# Proteome changes after Virilizer knockdown in Drosophila S2R+ cells

Virilizer (Vir) is the fly counterpart of mammalian VIRMA. It is the largest subunit of MACOM, the module that scaffolds the m6A mRNA methyltransferase complex, and it is needed for m6A deposition and female sex determination. Vir was depleted in S2R+ cells by repeated dsRNA treatment over six days and compared with cells given control lacZ dsRNA. Both received the proteasome inhibitor MG132 for six hours before lysis.

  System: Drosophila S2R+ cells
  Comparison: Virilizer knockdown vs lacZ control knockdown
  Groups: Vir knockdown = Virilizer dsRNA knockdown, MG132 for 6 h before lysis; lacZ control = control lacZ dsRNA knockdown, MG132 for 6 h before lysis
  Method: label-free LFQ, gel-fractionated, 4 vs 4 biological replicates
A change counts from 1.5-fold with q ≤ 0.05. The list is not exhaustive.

Of 4199 proteins tested, 117 were higher and 103 lower in “Vir knockdown” than in “lacZ control”.

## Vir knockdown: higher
gene	name	fold change	q
Dmel\CG15784	IP13321p	6.9-fold	3e-08
CG9561	SD20656p	2.7-fold	0.003
GstD5	Glutathione S-transferase D5	2.7-fold	1e-05
BcDNA:AT30027	FI08349p	2.5-fold	2e-05
Fur1	Furin-like protease 1, isoform 1-CRR	2.4-fold	0.03
mys	Integrin beta-PS	2.2-fold	0.0001
out	BcDNA.LD28120	2.1-fold	0.02
Dmel\CG12868	IP04230p	2.1-fold	0.0007
Gp210	Nuclear pore membrane glycoprotein 210	2.1-fold	1e-05
CG2909	ADP-ribosylarginine hydrolase CG2909	2.1-fold	6e-05
BtbVII	BTB-protein-VII, isoform F	2-fold	0.02
Ttc19	Tetratricopeptide repeat protein 19 homolog, mitochondrial	2-fold	0.008
ref(2)P	Protein ref(2)P	2-fold	0.0006
RIOK1	Serine/threonine-protein kinase RIO1	1.9-fold	0.001
Ugt302C1	GM04645p	1.9-fold	2e-05
Tim10	Mitochondrial import inner membrane translocase subunit Tim10	1.9-fold	0.05
CG6479-RB	CG6479, isoform C	1.9-fold	0.0008
U3-55K	LD17611p	1.9-fold	0.0008
rdog	LD17001p	1.9-fold	0.0003
Dmel\CG14695	IP09589p	1.9-fold	5e-05
Tpt	2'-phosphotransferase	1.9-fold	0.02
pav	Kinesin-like protein	1.8-fold	0.0001
CG12258	LD33178p	1.8-fold	0.02
CG1673	Branched-chain-amino-acid aminotransferase	1.8-fold	0.009
mEFG1	Elongation factor G, mitochondrial	1.8-fold	0.0002
Arc2	Activity-regulated cytoskeleton associated protein 2	1.8-fold	8e-05
l(3)72Dn	FI05332p	1.8-fold	0.0007
CG5789-RA	CG5789, isoform A	1.8-fold	9e-05
Lasp	LIM and SH3 domain protein Lasp	1.8-fold	0.0008
qkr58E-1	GH05812p	1.8-fold	0.0005
Dmel\CG5323	GEO08987p1	1.8-fold	0.003
CG17338	Uncharacterized protein, isoform C	1.8-fold	0.004
chico	Insulin receptor substrate 1	1.8-fold	0.04
Dmel\CG3008	Serine/threonine-protein kinase RIO3	1.8-fold	5e-05
CG8108	CG8108, isoform A	1.8-fold	0.0006
CG9231	UPF0389 protein CG9231	1.8-fold	0.0009
lmgB	AT07979p2	1.8-fold	0.04
CG13390	Mitochondrial ribosome-associated GTPase 2	1.7-fold	0.01
CRIF	CR6-interacting factor	1.7-fold	0.002
Tim23	SD19278p	1.7-fold	0.005
spn-E	Probable ATP-dependent RNA helicase spindle-E	1.7-fold	0.0007
nbs	Nibrin	1.7-fold	0.001
Rnb	LD33331p	1.7-fold	0.01
Dmel\CG15056	AT02704p	1.7-fold	0.02
CG1383	polynucleotide adenylyltransferase	1.7-fold	0.01
CG12909	CG12909 protein	1.7-fold	5e-05
CG10638	Uncharacterized protein, isoform A	1.7-fold	9e-06
BcDNA.GH02384	BcDNA.GH02384	1.7-fold	0.001
feo	Fascetto	1.7-fold	0.001
tai	Taiman, isoform F	1.7-fold	0.002
Tsp42Ed	Tetraspanin	1.7-fold	0.03
Naglu	Alpha-N-acetylglucosaminidase	1.7-fold	0.002
Dmel\CG12325	LD10780p	1.7-fold	0.0009
roh	Reduction of Rh1, isoform A	1.7-fold	0.02
CG6272	CG6272, isoform A	1.7-fold	0.003
CG6512	CG6512, isoform A	1.7-fold	0.0001
Dmel\CG14411	FI17948p1	1.7-fold	0.02
CG11837	Probable dimethyladenosine transferase	1.7-fold	0.0008
Pnn	Pinin, isoform A	1.7-fold	0.02
CG7183	CG7183, isoform A	1.7-fold	0.002
shu	Inactive peptidyl-prolyl cis-trans isomerase shutdown	1.7-fold	0.0008
eIF6	Eukaryotic translation initiation factor 6	1.6-fold	0.002
Meltrin	Meltrin, isoform D	1.6-fold	0.0006
RpS19b	Small ribosomal subunit protein eS19B	1.6-fold	0.002
EB-SUN	FI16628p1	1.6-fold	0.006
l(1)G0020	RNA cytidine acetyltransferase	1.6-fold	9e-05
Dmel\CG16787	FI07217p	1.6-fold	0.02
aub	Protein aubergine	1.6-fold	0.004
mRpL37	Large ribosomal subunit protein mL37	1.6-fold	0.03
ena	Protein enabled	1.6-fold	0.0006
qkr58E-3	QKR58E-3	1.6-fold	0.0003
Arc1	Activity-regulated cytoskeleton associated protein 1	1.6-fold	0.001
CG3817	RRP15-like protein	1.6-fold	0.02
ytr	U4/U6.U5 small nuclear ribonucleoprotein 27 kDa protein	1.6-fold	0.002
ttm50	Mitochondrial import inner membrane translocase subunit TIM50-C	1.6-fold	0.0003
oys	Lysophospholipid acyltransferase 6	1.6-fold	0.02
mdlc	CG4973 protein	1.6-fold	0.04
CG7433	CG7433, isoform A	1.6-fold	0.001
sle	Protein slender lobes	1.6-fold	6e-05
Lon	Lon protease homolog, mitochondrial	1.6-fold	0.0001
mRpS25	Small ribosomal subunit protein mS25	1.6-fold	0.05
sbb	Brakeless-B	1.6-fold	0.002
GstD9	Glutathione S transferase D9, isoform A	1.6-fold	0.007
CG3436	CG3436, isoform A	1.6-fold	0.002
Edc3	Enhancer of mRNA-decapping protein 3	1.6-fold	0.0004
Dmel\CG9945	DDB1- and CUL4-associated factor 11 homolog	1.6-fold	0.05
Dmel\CG6962	LD28817p	1.6-fold	0.0004
Smyd4-1	CG1868, isoform B	1.6-fold	0.0008
Dmel\CG4611	RE45108p	1.6-fold	0.01
CG9636	CG9636, isoform C	1.5-fold	0.004
CG8368	CG8368, isoform A	1.5-fold	0.0005
Tmem70	Transmembrane protein 70 homolog, mitochondrial	1.5-fold	0.02
Gclc	Glutamate--cysteine ligase	1.5-fold	5e-05
Letm1	Mitochondrial proton/calcium exchanger protein	1.5-fold	0.0006
Rdh1	NADP-retinol dehydrogenase	1.5-fold	0.0002
Trf2	TATA box-binding protein-like 1	1.5-fold	0.006
CG6841	CG6841, isoform A	1.5-fold	0.0003
anon-WO0118547.376	BUD13 homolog	1.5-fold	0.01
Ndc1	Nucleoporin Ndc1	1.5-fold	0.005
wfs1	Wolframin	1.5-fold	0.001
scra	Anillin	1.5-fold	0.0001
spd-2	BcDNA.LD24702	1.5-fold	0.003
prg	Zinc finger protein piragua	1.5-fold	0.006
Surf6	Surfeit locus protein 6 homolog	1.5-fold	0.02
CG7845	CG7845, isoform A	1.5-fold	0.005
Tpr2	Tetratricopeptide repeat protein 2	1.5-fold	0.003
Dmel\CG18081	Zinc finger protein 706	1.5-fold	0.01
CG10543	Uncharacterized protein, isoform D	1.5-fold	0.02
Dmel\CG17187	DnaJ homolog subfamily C member 17	1.5-fold	0.02

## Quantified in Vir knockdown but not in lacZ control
gene	protein name	replicates detected
Nsun6	FI01826p	4/4
CG43088	DDE Tnp4 domain-containing protein	4/4
Rpt6R	Regulatory particle triple-A ATPase 6-related	4/4
CG14443	Putative ATP-dependent RNA helicase CG14443	4/4
br	Broad-complex core protein isoforms 1/2/3/4/5	4/4
Dmel\CG43346	LD39232p2	4/4
Dmel\CG7523	Transmembrane protein 192	4/4
CenG1A	Centaurin-gamma-1A	4/4

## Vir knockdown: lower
gene	description	fold change	q
vir	Protein virilizer	51-fold	2e-05
fl(2)d	Pre-mRNA-splicing regulator female-lethal(2)D	5-fold	1e-05
Inos	Inositol-3-phosphate synthase	4.5-fold	3e-08
fra	Frazzled, isoform C	4.5-fold	1e-05
Irc	GH11385p	4-fold	0.0003
MFS3	Major facilitator superfamily transporter 3	3.2-fold	5e-05
p38c	Putative mitogen-activated protein kinase 14C	3.1-fold	5e-05
zip	Zipper, isoform C	3-fold	4e-08
Dmel\CG15211	RE01453p	2.9-fold	0.0001
LRP1	LDL receptor protein 1, isoform G	2.8-fold	8e-06
Syn1	Syntrophin-like 1, isoform E	2.7-fold	0.03
RasGAP1	GTPase-activating protein	2.5-fold	0.0002
CG1358-RB	CG1358, isoform A	2.3-fold	0.001
CG32407	Uncharacterized protein, isoform A	2.3-fold	0.005
Dmel\CG13117	GEO07195p1	2.2-fold	0.003
CBP	Sarcoplasmic calcium-binding protein, isoform B	2.2-fold	1e-05
cv-d	Crossveinless d	2.2-fold	0.0004
Mec2	Mec2	2.2-fold	1e-05
Ugt317A1	RE07815p	2.2-fold	3e-05
scaf	Inactive serine protease scarface	2.1-fold	0.0008
CG4829-RA	CG4829, isoform F	2.1-fold	0.001
Ldh	L-lactate dehydrogenase	2.1-fold	8e-06
Dic1	BcDNA.GH02431	2.1-fold	0.001
CG7737	CG7737, isoform A	2.1-fold	2e-05
pyd3	Beta-alanine synthase	2-fold	0.003
sqh	Myosin regulatory light chain sqh	2-fold	0.01
CG3884	RE21371p	2-fold	0.001
DAAM	Dishevelled associated activator of morphogenesis, isoform A	2-fold	1e-05
Dbp80	DEAD-box helicase Dbp80	2-fold	2e-05
Cyp310a1	Probable cytochrome P450 310a1	2-fold	0.002
Dmel\CG5958	MIP26555p1	1.9-fold	5e-05
Dph1	2-(3-amino-3-carboxypropyl)histidine synthase subunit 1	1.9-fold	0.002
mtd	Oxidation resistance protein 1	1.9-fold	5e-05
Gprk1	G protein-coupled receptor kinase 1	1.9-fold	0.0003
Tollo	Toll-like receptor Tollo	1.9-fold	0.003
Ccz1	Vacuolar fusion protein CCZ1 homolog	1.9-fold	0.01
ifc	Sphingolipid delta(4)-desaturase DES1	1.9-fold	0.0008
Cip4	Cdc42-interacting protein 4, isoform J	1.8-fold	0.003
CG10737-RC	Uncharacterized protein, isoform W	1.8-fold	0.006
CG3961-RD	CG3961, isoform D	1.8-fold	0.0003
Hsf	Heat shock factor protein	1.8-fold	0.001
opm	Opossum, isoform A	1.8-fold	0.04
CG9527	Acyl-coenzyme A oxidase	1.8-fold	0.0003
Cdk9	Cyclin-dependent kinase 9	1.8-fold	0.001
exu	Maternal protein exuperantia	1.8-fold	0.0005
Flacc	Fl(2)d-associated complex component	1.8-fold	0.03
betaTub97EF	Beta-Tubulin at 97EF, isoform C	1.8-fold	0.0004
Dmel\CG32147	RE07960p	1.8-fold	0.0002
foi	Zinc transporter foi	1.8-fold	0.0003
AcCoAS	Acetyl-coenzyme A synthetase	1.7-fold	0.0009
Dmel\CG18542	LD18367p	1.7-fold	0.03
CG6045-RA	Aldehyde oxidase 3, isoform A	1.7-fold	6e-05
CG7090	FI06485p	1.7-fold	6e-05
CG9216	GH03748p2	1.7-fold	0.02
Cyp9f2	Probable cytochrome P450 9f2	1.7-fold	0.004
CG9798	Elongation of very long chain fatty acids protein	1.7-fold	0.02
CG42321	Phospholipid-transporting ATPase	1.7-fold	0.004
CG8177	Anion exchange protein	1.7-fold	0.0003
Dmel\CG9372	Phenoloxidase-activating factor 2	1.7-fold	0.01
fbl	Fumble, isoform B	1.7-fold	0.0006
Pka-R2	cAMP-dependent protein kinase type II regulatory subunit	1.7-fold	0.0005
cher	Cheerio, isoform I	1.7-fold	2e-05
jar	Myosin heavy chain 95F	1.7-fold	4e-05
mbc	Myoblast city, isoform B	1.7-fold	0.001
l(1)G0196	Inositol hexakisphosphate and diphosphoinositol-pentakisphosphate kinase	1.7-fold	8e-05
Pcd	Pterin-4-alpha-carbinolamine dehydratase	1.7-fold	0.05
CLIP-190	Restin homolog	1.6-fold	0.0003
Tret1	Trehalose transporter 1	1.6-fold	0.01
cN-IIIB	7-methylguanosine phosphate-specific 5'-nucleotidase	1.6-fold	0.001
fwd	Four wheel drive, isoform C	1.6-fold	0.02
Khc	Kinesin heavy chain	1.6-fold	6e-05
Src64B	Tyrosine-protein kinase Src64B	1.6-fold	0.007
FBXL8	FI05230p	1.6-fold	0.03
Prx2540-2	Peroxiredoxin 2540-2	1.6-fold	0.0001
Klp98A	Kinesin-like protein Klp98A	1.6-fold	0.0004
wdp	Protein windpipe	1.6-fold	0.01
Dmel\CG17168	RE68879p	1.6-fold	0.007
Lpin	Lipin, isoform C	1.6-fold	0.0007
Cyp12d1-d/Cyp12d1-p	Probable cytochrome P450 12d1 distal, mitochondrial	1.6-fold	0.004
CG7920	CG7920, isoform A	1.6-fold	4e-05
Gdh	Glutamate dehydrogenase, mitochondrial	1.6-fold	0.0005
key	NF-kappa-B essential modulator	1.6-fold	0.004
Flo1	Flotillin-1	1.6-fold	0.03
Polr3C	DNA-directed RNA polymerase III subunit RPC3	1.6-fold	0.004
Ack	Activated Cdc42 kinase Ack	1.6-fold	0.0007
Dmel\CG6178	Luciferin 4-monooxygenase	1.6-fold	6e-05
Acsf2	Medium-chain acyl-CoA ligase ACSF2, mitochondrial	1.6-fold	0.02
fbp	Fructose-1,6-bisphosphatase, isoform C	1.6-fold	0.0002
nrv2	Sodium/potassium-transporting ATPase subunit beta-2	1.5-fold	0.001
mri	AT10158p	1.5-fold	0.002
plx	Pollux, isoform F	1.5-fold	0.003
Act5C	Actin-5C	1.5-fold	0.0004
CG3164	CG3164, isoform B	1.5-fold	0.0006
CG9485	CG9485, isoform A	1.5-fold	0.0002
Orct	Organic cation transporter protein	1.5-fold	0.0004
Gmppa	Mannose-1-phosphate guanylyltransferase regulatory subunit alpha	1.5-fold	0.0004
Dmel\CG10376	SD03870p	1.5-fold	0.003
Gyk	Glycerol kinase, isoform B	1.5-fold	0.006
CG9332	Glyoxylate reductase/hydroxypyruvate reductase	1.5-fold	0.02
CG17883	Uncharacterized protein, isoform D	1.5-fold	0.01
Fis1	Mitochondrial fission 1 protein	1.5-fold	0.04
CG42788	Uncharacterized protein, isoform C	1.5-fold	0.006
CG10600	Uncharacterized protein, isoform C	1.5-fold	0.004

Besides Virilizer itself, the MACOM partner Fl(2)d falls about 5-fold, suggesting that Fl(2)d depends on Virilizer for its stability. Most other changes are modest, within about two- to three-fold.